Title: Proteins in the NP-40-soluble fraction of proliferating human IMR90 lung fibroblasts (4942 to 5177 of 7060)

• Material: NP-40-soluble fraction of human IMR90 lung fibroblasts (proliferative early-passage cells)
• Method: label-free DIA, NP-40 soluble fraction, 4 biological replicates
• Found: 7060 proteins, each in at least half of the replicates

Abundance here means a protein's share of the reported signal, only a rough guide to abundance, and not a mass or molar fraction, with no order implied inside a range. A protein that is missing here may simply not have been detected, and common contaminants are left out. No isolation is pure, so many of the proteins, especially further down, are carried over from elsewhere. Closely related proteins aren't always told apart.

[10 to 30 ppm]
• Acetyl-coenzyme A synthetase 2-like, mitochondrial (ACSS1): known location: mitochondrion
• Actin, gamma-enteric smooth muscle (ACTG2): known location: cytoplasm and cytoskeleton
• Protein AHNAK2 (AHNAK2): known location: nucleus
• Anaphase-promoting complex subunit 4 (ANAPC4): known location: nucleus
• Ankyrin repeat and SAM domain-containing protein 1A (ANKS1A): known location: cytoplasm and cell projection
• tRNA endonuclease ANKZF1 (ANKZF1): known location: cytoplasm
• Anillin (ANLN): known location: nucleus and cytoplasm
• Amyloid-beta A4 precursor protein-binding family A member 3 (APBA3): known location: cytoplasm and perinuclear region
• Aprataxin (APTX): known location: nucleus and nucleoplasm
• Cotranscriptional regulator ARB2A (ARB2A): known location: nucleus and cytoplasm
• Rho guanine nucleotide exchange factor 17 (ARHGEF17)
• E3 ubiquitin-protein ligase ARIH1 (ARIH1): known location: cytoplasm and nucleus
• Autophagy-related protein 2 homolog B (ATG2B): known location: preautophagosomal structure membrane and lipid droplet
• Cysteine protease ATG4B (ATG4B): known location: cytoplasm and cytosol
• Copper-transporting ATPase 1 (ATP7A): known location: Golgi and cell membrane
• Probable phospholipid-transporting ATPase IIA (ATP9A): known location: early endosome membrane and recycling endosome membrane
• Probable phospholipid-transporting ATPase IIB (ATP9B): known location: Golgi
• Dual E2 ubiquitin-conjugating enzyme/E3 ubiquitin-protein ligase BIRC6 (BIRC6): known location: Golgi and endosome
• Bone morphogenetic protein receptor type-2 (BMPR2): known location: cell membrane
• BCL2/adenovirus E1B 19 kDa protein-interacting protein 3-like (BNIP3L): known location: nucleus and endoplasmic reticulum
• Bromodomain-containing protein 8 (BRD8): known location: nucleus
• BRI3-binding protein (BRI3BP): known location: mitochondrion
• Protein C10 (C12orf57): known location: cytoplasm
• Mitochondrial protein C2orf69 (C2orf69): known location: mitochondrion
• Calmodulin-regulated spectrin-associated protein 2 (CAMSAP2): known location: cytoplasm and cytoskeleton
• Caskin-2 (CASKIN2): known location: cytoplasm
• Girdin (CCDC88A): known location: cell membrane and cytoplasm
• Lymphocyte function-associated antigen 3 (CD58): known location: cell membrane
• Codanin-1 (CDAN1): known location: cytoplasm and nucleus
• Serine/threonine-protein kinase MRCK beta (CDC42BPB): known location: cytoplasm and cell membrane
• Cerebellar degeneration-related protein 2 (CDR2)
• Centrosomal protein 43 (CEP43): known location: cytoplasm and cytoskeleton
• Cocaine esterase (CES2): known location: endoplasmic reticulum
• Chromodomain-helicase-DNA-binding protein 4 (CHD4): known location: nucleus and cytoplasm
• Protein CIP2A (CIP2A): known location: cytoplasm and chromosome
• Cyclin-dependent kinases regulatory subunit 1 (CKS1B)
• Collagen alpha-1(XVI) chain (COL16A1): known location: secreted and extracellular space
• Collagen alpha-1(VII) chain (COL7A1): known location: secreted and extracellular space
• COMM domain-containing protein 3 (COMMD3): known location: cytoplasm and nucleus
• Coordinator of PRMT5 and differentiation stimulator (COPRS): known location: nucleus
• CTD small phosphatase-like protein 2 (CTDSPL2)
• D-2-hydroxyglutarate dehydrogenase, mitochondrial (D2HGDH): known location: mitochondrion
• Disabled homolog 2-interacting protein (DAB2IP): known location: cytoplasm and cell membrane
• ATP-dependent RNA helicase DDX55 (DDX55): known location: nucleus and nucleoplasm
• Diacylglycerol O-acyltransferase 1 (DGAT1): known location: endoplasmic reticulum
• ATP-dependent DNA/RNA helicase DHX36 (DHX36): known location: nucleus and cytoplasm
• Protein diaphanous homolog 2 (DIAPH2): known location: cytoplasm and cytosol
• Rho GTPase-activating protein 7 (DLC1): known location: cytoplasm and cell junction
• DnaJ homolog subfamily C member 15 (DNAJC15): known location: mitochondrion
• Dedicator of cytokinesis protein 10 (DOCK10): known location: nucleus and cytoplasm
• 2-(3-amino-3-carboxypropyl)histidine synthase subunit 2 (DPH2)
• Protein C-mannosyl-transferase DPY19L3 (DPY19L3): known location: endoplasmic reticulum
• Protein dpy-30 homolog (DPY30): known location: nucleus and Golgi
• Dihydropyrimidinase-related protein 4 (DPYSL4): known location: cytoplasm
• Protein EFR3 homolog A (EFR3A): known location: cell membrane and cytoplasm
• EH domain-binding protein 1 (EHBP1): known location: cytoplasm and membrane
• Zinc phosphodiesterase ELAC protein 1 (ELAC1): known location: cytoplasm and cytosol
• Echinoderm microtubule-associated protein-like 1 (EML1): known location: cytoplasm and perinuclear region
• Erythrocyte membrane protein band 4.1 like 1 (EPB41L1)
• Ectopic P granules protein 5 homolog (EPG5): known location: cytoplasm and perinuclear region
• Erbin (ERBIN): known location: cell junction and hemidesmosome
• General transcription and DNA repair factor IIH helicase subunit XPD (ERCC2): known location: nucleus and cytoplasm
• EVI5-like protein (EVI5L)
• FERM, ARHGEF and pleckstrin domain-containing protein 1 (FARP1): known location: cell membrane and synapse
• Protocadherin Fat 1 (FAT1): known location: cell membrane and nucleus
• F-box only protein 6 (FBXO6): known location: cytoplasm
• F-box only protein 9 (FBXO9): known location: cytoplasm
• Ferric-chelate reductase 1 (FRRS1): known location: membrane
• Furin (FURIN): known location: Golgi and cell membrane
• Gamma-glutamylaminecyclotransferase (GGACT)
• GH3 domain-containing protein (GHDC): known location: endoplasmic reticulum and nucleus
• Glucose-induced degradation protein 8 homolog (GID8): known location: cytoplasm and nucleus
• Guanine nucleotide-binding protein G(i) subunit alpha-1 (GNAI1): known location: nucleus and cytoplasm
• Guanine nucleotide-binding protein subunit beta-like protein 1 (GNB1L): known location: cytoplasm and nucleus
• Histone H1.0 (H1-0): known location: nucleus and chromosome
• Very-long-chain (3R)-3-hydroxyacyl-CoA dehydratase 4 (HACD4): known location: endoplasmic reticulum
• HEAT repeat-containing protein 3 (HEATR3)
• Proliferation-associated SNF2-like protein (HELLS)
• Heterogeneous nuclear ribonucleoprotein L-like (HNRNPLL)
• Insulin-like growth factor 1 receptor (IGF1R): known location: cell membrane
• Insulin-like growth factor-binding protein 3 (IGFBP3): known location: secreted and nucleus
• SOSS complex subunit C (INIP): known location: nucleus
• Inositol hexakisphosphate kinase 1 (IP6K1): known location: cytoplasm and nucleus
• Insulin receptor substrate 1 (IRS1): known location: cytoplasm and nucleus
• Iron-sulfur cluster assembly 1 homolog, mitochondrial (ISCA1): known location: mitochondrion
• Intersectin-2 (ITSN2): known location: cytoplasm
• Josephin-2 (JOSD2): known location: cytoplasm and cytosol
• BTB/POZ domain-containing adapter for CUL3-mediated RhoA degradation protein 3 (KCTD10): known location: nucleus
• KH homology domain-containing protein 4 (KHDC4): known location: nucleus and cytoplasm
• Kinesin-like protein KIF13B (KIF13B): known location: cytoplasm and cytoskeleton
• Kinesin-like protein KIF22 (KIF22): known location: nucleus and cytoplasm
• Kinesin-like protein KIF23 (KIF23): known location: nucleus and cytoplasm
• Krueppel-like factor 12 (KLF12): known location: nucleus
• Laminin subunit alpha-4 (LAMA4): known location: secreted and extracellular space
• Low-density lipoprotein receptor-related protein 12 (LRP12): known location: membrane and coated pit
• Protein LTV1 homolog (LTV1): known location: cytoplasm
• Melanoma-associated antigen D1 (MAGED1): known location: cytoplasm and cell membrane
• Mannosyl-oligosaccharide 1,2-alpha-mannosidase IA (MAN1A1): known location: Golgi
• MAP7 domain-containing protein 1 (MAP7D1): known location: cytoplasm and cytoskeleton
• MAP kinase-activated protein kinase 3 (MAPKAPK3): known location: nucleus and cytoplasm
• Methyl-CpG-binding domain protein 3 (MBD3): known location: nucleus and chromosome
• Multiple coagulation factor deficiency protein 2 (MCFD2): known location: endoplasmic reticulum and Golgi
• MAPK regulated corepressor interacting protein 2 (MCRIP2): known location: cytoplasm and stress granule
• Mitochondrial genome maintenance exonuclease 1 (MGME1): known location: mitochondrion
• Melanoma inhibitory activity protein 2 (MIA2): known location: endoplasmic reticulum
• Methylmalonic aciduria type A protein, mitochondrial (MMAA): known location: mitochondrion and cytoplasm
• M-phase phosphoprotein 6 (MPHOSPH6): known location: nucleus and nucleolus
• MORF4 family-associated protein 1 (MRFAP1): known location: nucleus and cytoplasm
• Large ribosomal subunit protein mL42 (MRPL42): known location: mitochondrion
• Small ribosomal subunit protein uS11m (MRPS11): known location: mitochondrion
• Small ribosomal subunit protein uS3m (MRPS24): known location: mitochondrion
• Myocardin related transcription factor A (MRTFA)
• Mitochondrial ribosome-associated GTPase 1 (MTG1): known location: mitochondrion
• Peptide chain release factor 1-like, mitochondrial (MTRF1L): known location: mitochondrion
• Unconventional myosin-IXb (MYO9B): known location: cytoplasm and cell cortex
• Protein NEDD1 (NEDD1): known location: cytoplasm and cytoskeleton
• NFATC2-interacting protein (NFATC2IP): known location: nucleus and cytoplasm
• MKI67 FHA domain-interacting nucleolar phosphoprotein (NIFK): known location: nucleus and nucleolus
• BOS complex subunit NOMO1 (NOMO1): known location: endoplasmic reticulum
• Nucleolar protein 9 (NOP9)
• Nitric oxide synthase-interacting protein (NOSIP): known location: cytoplasm and nucleus
• Neurogenic locus notch homolog protein 1 (NOTCH1): known location: cell membrane and late endosome membrane
• Kinetochore-associated protein NSL1 homolog (NSL1): known location: nucleus and chromosome
• Nuclear speckle splicing regulatory protein 1 (NSRP1): known location: nucleus
• Protein N-terminal glutamine amidohydrolase (NTAQ1): known location: cytoplasm and cytosol
• FMR1-interacting protein NUFIP2 (NUFIP2): known location: nucleus and cytoplasm
• Nuclear pore complex protein Nup85 (NUP85): known location: nucleus and nuclear pore complex
• Oxysterol-binding protein-related protein 11 (OSBPL11): known location: late endosome membrane and Golgi
• Oxysterol-binding protein-related protein 8 (OSBPL8): known location: endoplasmic reticulum and nucleus
• Oxidation resistance protein 1 (OXR1): known location: mitochondrion
• Protein kinase C and casein kinase substrate in neurons protein 3 (PACSIN3): known location: cytoplasm and cell membrane
• Pantothenate kinase 1 (PANK1): known location: cytoplasm and nucleus
• Pantothenate kinase 2, mitochondrial (PANK2): known location: mitochondrion and nucleus
• Protein mono-ADP-ribosyltransferase PARP16 (PARP16): known location: endoplasmic reticulum
• Probable proline--tRNA ligase, mitochondrial (PARS2): known location: mitochondrion
• mRNA (2'-O-methyladenosine-N(6)-)-methyltransferase (PCIF1): known location: nucleus
• All trans-polyprenyl-diphosphate synthase PDSS2 (PDSS2): known location: mitochondrion
• Pleckstrin homology-like domain family B member 2 (PHLDB2): known location: cytoplasm and cell cortex
• Phosphatidylinositol 4-kinase type 2-beta (PI4K2B): known location: cytoplasm and cytosol
• Phosphatidylinositol 4,5-bisphosphate 3-kinase catalytic subunit alpha isoform (PIK3CA)
• Type 1 phosphatidylinositol 4,5-bisphosphate 4-phosphatase (PIP4P1): known location: late endosome membrane and lysosome
• 1-phosphatidylinositol 4,5-bisphosphate phosphodiesterase (PLCB4)
• Phospholipase D1 (PLD1): known location: cytoplasm and perinuclear region
• Pleckstrin homology domain-containing family M member 2 (PLEKHM2): known location: cytoplasm and lysosome
• Phosphomannomutase 1 (PMM1): known location: cytoplasm
• Mismatch repair endonuclease PMS2 (PMS2): known location: nucleus
• DNA polymerase epsilon subunit 4 (POLE4): known location: nucleus
• Protein O-mannose kinase (POMK): known location: endoplasmic reticulum
• Ribonucleases P/MRP protein subunit POP1 (POP1): known location: nucleus and nucleolus
• Protein phosphatase 1 regulatory subunit 12C (PPP1R12C): known location: cytoplasm and cytoskeleton
• RelA-associated inhibitor (PPP1R13L): known location: cytoplasm and nucleus
• Protein prune homolog 2 (PRUNE2): known location: cytoplasm
• Proline/serine-rich coiled-coil protein 1 (PSRC1): known location: cytoplasm and cytoskeleton
• Phosphatidylinositol 3,4,5-trisphosphate 3-phosphatase and dual-specificity protein phosphatase PTEN (PTEN): known location: cytoplasm and nucleus
• Prostaglandin reductase 2 (PTGR2): known location: cytoplasm
• Tyrosine-protein phosphatase non-receptor type 14 (PTPN14): known location: cytoplasm and cytoskeleton
• Receptor-type tyrosine-protein phosphatase kappa (PTPRK): known location: cell junction and adherens junction
• Receptor-type tyrosine-protein phosphatase S (PTPRS): known location: cell membrane and cell projection
• Pumilio homolog 1 (PUM1): known location: cytoplasm and p-body
• Ral GTPase-activating protein subunit beta (RALGAPB)
• Rap guanine nucleotide exchange factor 2 (RAPGEF2): known location: cytoplasm and perinuclear region
• RNA-binding protein 6 (RBM6): known location: nucleus
• Regulator of MON1-CCZ1 complex (RMC1): known location: lysosome and late endosome membrane
• E3 ubiquitin-protein ligase RNF123 (RNF123): known location: cytoplasm
• Regulatory-associated protein of mTOR (RPTOR): known location: lysosome and cytoplasm
• RUN and FYVE domain-containing protein 2 (RUFY2): known location: nucleus
• Retinoic acid receptor RXR-beta (RXRB): known location: nucleus and cytoplasm
• SAM and SH3 domain-containing protein 1 (SASH1): known location: cytoplasm
• Protein SCAF11 (SCAF11): known location: nucleus
• SR-related and CTD-associated factor 4 (SCAF4): known location: nucleus
• SCY1-like protein 2 (SCYL2): known location: cytoplasmic vesicle and clathrin-coated vesicle
• Protein transport protein Sec16A (SEC16A): known location: endoplasmic reticulum and Golgi
• Selenide, water dikinase 2 (SEPHS2)
• Seizure 6-like protein 2 (SEZ6L2): known location: cell membrane and endoplasmic reticulum
• SH2B adapter protein 1 (SH2B1): known location: cytoplasm and membrane
• Protein Shroom2 (SHROOM2): known location: apical cell membrane and cell junction
• NAD-dependent protein deacetylase sirtuin-3, mitochondrial (SIRT3): known location: mitochondrion
• Solute carrier family 22 member 17 (SLC22A17): known location: cell membrane and vacuole
• Solute carrier family 41 member 1 (SLC41A1): known location: cell membrane and basolateral cell membrane
• Sodium- and chloride-dependent creatine transporter 1 (SLC6A8): known location: cell membrane and apical cell membrane
• Slit homolog 2 protein (SLIT2): known location: secreted
• SWI/SNF-related matrix-associated actin-dependent regulator of chromatin subfamily A member 2 (SMARCA2): known location: nucleus
• SWI/SNF-related matrix-associated actin-dependent regulator of chromatin subfamily A containing DEAD/H box 1 (SMARCAD1): known location: nucleus and chromosome
• Structural maintenance of chromosomes protein 5 (SMC5): known location: nucleus and chromosome
• WD40 repeat-containing protein SMU1 (SMU1): known location: cytoplasm and nucleus
• Beta-1-syntrophin (SNTB1): known location: cell membrane and sarcolemma
• Spermatogenesis-associated protein 20 (SPATA20): known location: secreted
• Cytospin-A (SPECC1L)
• SRSF protein kinase 2 (SRPK2): known location: cytoplasm and nucleus
• Single-stranded DNA-binding protein 3 (SSBP3): known location: nucleus
• Protein phosphatase Slingshot homolog 3 (SSH3): known location: cytoplasm and cytoskeleton
• CMP-N-acetylneuraminate-beta-galactosamide-alpha-2,3-sialyltransferase 1 (ST3GAL1): known location: Golgi and secreted
• StAR-related lipid transfer protein 7, mitochondrial (STARD7): known location: mitochondrion
• Serine/threonine-protein kinase 4 (STK4): known location: cytoplasm and nucleus
• Stomatin-like protein 1 (STOML1): known location: membrane and late endosome membrane
• Syntaxin-17 (STX17): known location: endoplasmic reticulum and smooth endoplasmic reticulum membrane
• Syntaxin-18 (STX18): known location: endoplasmic reticulum and Golgi
• Thromboxane-A synthase (TBXAS1): known location: endoplasmic reticulum
• Telomere length regulation protein TEL2 homolog (TELO2): known location: cytoplasm and membrane
• TGF-beta receptor type-1 (TGFBR1): known location: cell membrane and cell junction
• Transforming growth factor-beta receptor-associated protein 1 (TGFBRAP1): known location: cytoplasm and early endosome
• THO complex subunit 7 (THOC7): known location: cytoplasm and nucleus
• Transmembrane protein 115 (TMEM115): known location: Golgi
• Transmembrane protein 237 (TMEM237): known location: membrane and cell projection
• Membralin (TMEM259): known location: endoplasmic reticulum
• Tensin-2 (TNS2): known location: cell junction and focal adhesion
• Mitochondrial import receptor subunit TOM70 (TOMM70): known location: mitochondrion
• E3 ubiquitin-protein ligase TRIM33 (TRIM33): known location: nucleus
• E3 ubiquitin-protein ligase TRIM65 (TRIM65): known location: cytoplasm
• Triple functional domain protein (TRIO): known location: cytoplasm and cell projection
• tRNA-splicing endonuclease subunit Sen54 (TSEN54): known location: nucleus and nucleolus
• TELO2-interacting protein 2 (TTI2)
• Titin (TTN): known location: cytoplasm and nucleus
• Thioredoxin domain-containing protein 11 (TXNDC11): known location: endoplasmic reticulum
• Ubiquitin-conjugating enzyme E2 B (UBE2B): known location: cell membrane and nucleus
• Nucleolar transcription factor 1 (UBTF): known location: nucleus and nucleolus
• Uracil phosphoribosyltransferase homolog (UPRT): known location: cytoplasm and nucleus
• Ubiquitin carboxyl-terminal hydrolase 24 (USP24)
• Ubiquitin carboxyl-terminal hydrolase 48 (USP48): known location: cytoplasm and nucleus
• Vacuolar protein sorting-associated protein 41 homolog (VPS41): known location: endosome membrane and late endosome membrane
• Syndetin (VPS50): known location: recycling endosome and membrane
• WD repeat-containing protein 43 (WDR43): known location: nucleus and nucleolus
• WD repeat domain phosphoinositide-interacting protein 4 (WDR45): known location: preautophagosomal structure and cytoplasm
• WD repeat-containing protein 54 (WDR54): known location: vesicle and cytoplasm
• Protein Wiz (WIZ): known location: nucleus
• Protein WWC2 (WWC2): known location: cytoplasm and cytosol
• E3 ubiquitin-protein ligase XIAP (XIAP): known location: cytoplasm and nucleus
• Exportin-4 (XPO4): known location: cytoplasm and nucleus
• Protein YIPF1 (YIPF1): known location: Golgi and late endosome membrane
• Splicing factor YJU2 (YJU2): known location: nucleus
• Zinc finger CCCH domain-containing protein 14 (ZC3H14): known location: nucleus and cytoplasm
• Zinc finger FYVE domain-containing protein 1 (ZFYVE1): known location: Golgi and endoplasmic reticulum
• Zinc finger protein with KRAB and SCAN domains 1 (ZKSCAN1): known location: nucleus
• Zinc finger protein 579 (ZNF579): known location: nucleus
• Zinc finger protein 768 (ZNF768): known location: nucleus and chromosome
• Outer kinetochore KNL1 complex subunit ZWINT (ZWINT): known location: nucleus and chromosome